# Mus musculus Gimap5 (GTPase IMAP family member 5)

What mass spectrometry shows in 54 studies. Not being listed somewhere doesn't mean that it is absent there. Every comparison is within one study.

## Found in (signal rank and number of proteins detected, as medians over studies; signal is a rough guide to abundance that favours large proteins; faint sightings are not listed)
- naive CD4+ T cells	no. 850 of 3800 (1 study)
- γδT17 cells	no. 1700 of 6100 (1 study)
- CD4+ T cells	no. 2000 of 7100 (5 studies, 720 to 3600)
- activated CD4+ T cells	no. 1800 of 4800 (1 study)
- kidney glomerulus	no. 2400 of 8800 (1 study)
- glomerulus	no. 2500 of 7400 (2 studies, 2000 to 2900)
- lymph node T cells	no. 2400 of 7000 (1 study)
- Th2 cells	no. 2500 of 7200 (2 studies, 2200 to 2800)
- thymus	no. 2600 of 8000 (1 study)
- spleen	no. 2800 of 8200 (6 studies, 1900 to 4400)
- spleen B cells	no. 2400 of 5900 (2 studies)
- CD8+ T cells	no. 2600 of 6700 (7 studies, 1400 to 4200)
- cytotoxic T cells	no. 2600 of 6700 (4 studies, 2200 to 3500)
- T cells	no. 2700 of 7400 (1 study)
- liver endothelial cells	no. 2000 of 4100 (1 study)
- marginal zone B cells	no. 2400 of 4900 (1 study)
- splenic marginal zone B cells	no. 2400 of 4900 (1 study)
- liver sinusoidal endothelial cells	no. 2900 of 6500 (1 study)
- Th17 cells	no. 2000 of 3100 (1 study)
- activated B cells	no. 3400 of 7800 (2 studies, 3200 to 3700)
- hematopoietic progenitor cells	no. 3800 of 6600 (1 study)
- glomeruli	no. 4700 of 9700 (1 study)
- B cells	no. 3700 of 6000 (3 studies, 2100 to 4500)
- ML-1 cells	no. 4200 of 7000 (1 study)
- lung	no. 5100 of 9400 (2 studies, 5000 to 5300)

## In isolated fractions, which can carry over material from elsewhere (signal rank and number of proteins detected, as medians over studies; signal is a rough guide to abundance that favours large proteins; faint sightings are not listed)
- brain microvessels, microvascular fragments	no. 2400 of 9100 (1 study)

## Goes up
- Compound 27 Elovl1 inhibitor (7 days) vs vehicle, in membrane fraction of bone marrow cells from INR leukemic mice co-cultured with bone marrow endothelial cells: 2.3× (n=3)
- IgE and IL-33 vs untreated, in cultured primary mouse mast cells: 2.6× (n=4)
- 4 weeks vs 1 week of age, in spleen of C57BL/6J mice: 2.9× (n=10)

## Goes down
- LPS + IL-4 stimulation vs naive, in primary B cells from mouse lymph nodes, activated in culture: 1.7× (n=3)
- activated vs naive, in primary B cells from mouse lymph nodes: 2.1× (n=3)
- LPS and IL-4 (24 h) vs naive, in CD19+ B cells sorted from lymph nodes of adult C57BL/6 mice: 1.5× (n=3)
- anti-CD40 (40 h) vs naive, in B cells purified from lymph nodes of adult C57BL/6 mice: 1.7× (n=3)
- anti-CD40 + IL-4 (40 h) vs naive, in B cells purified from lymph nodes of adult C57BL/6 mice: 2.4× (n=3)
- anti-IgM (40 h) vs naive, in B cells purified from lymph nodes of adult C57BL/6 mice: 3.1× (n=3)
- anti-IgM + anti-CD40 (40 h) vs naive, in B cells purified from lymph nodes of adult C57BL/6 mice: 3× (n=3); this study has 2 more such comparisons
- FOXK1 overexpression vs empty vector, non-stimulated, in primary CD4+ T cells from mice transduced with a Foxk1 vector vs primary CD4+ T cells from mice transduced with an empty vector: 1.6× (n=4)
- FOXK1 overexpression vs empty vector, both activated with CD3/CD28 for 48 h, in primary CD4+ T cells from mice transduced with a Foxk1 vector vs primary CD4+ T cells from mice transduced with an empty vector: 1.8× (n=4)
- PD184352 (2 uM) vs no inhibitor, both GP33-stimulated for 24 h, in CD8 T cells sorted from lymph nodes of P14 TCR-transgenic mice after in vitro peptide stimulation: 1.7× (n=3)
- CD3/CD28 stimulation for 48 h vs not stimulated, Foxk1 knockout, in CD8+ T cells from wild-type mice: 2× (n=4)
- Slc6a6 (TauT) knockout vs wild type, in Lin-negative leukemia stem cells sorted from spleens of leukemic mice: 2.8× (n=5)
- cold (5 °C) vs thermoneutral (30 °C), 3 weeks, in subcutaneous white adipose tissue of male C57BL/6J mice: 1.7× (n=5)

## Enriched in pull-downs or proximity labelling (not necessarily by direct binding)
- FZD4-BioID pull-down vs GFP-BioID pull-down, in streptavidin pull-downs of V5-FZD4-BioID from mouse bEnd.3 brain endothelial cells vs streptavidin pull-downs of GFP-BioID from mouse bEnd.3 brain endothelial cells: 11× (n=2)

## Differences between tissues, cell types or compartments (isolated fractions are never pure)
- kidney vs liver, ZT4, in Mus musculus nuclear extract: 1.5× higher (n=3)
- kidney vs liver, ZT7, in Mus musculus nuclear extract: 2.8× higher (n=3)
- lung vs liver, ZT7, in Mus musculus nuclear extract: 2.9× higher (n=3)
- thymus vs spleen, in Mus musculus: quantified only in spleen (n=3)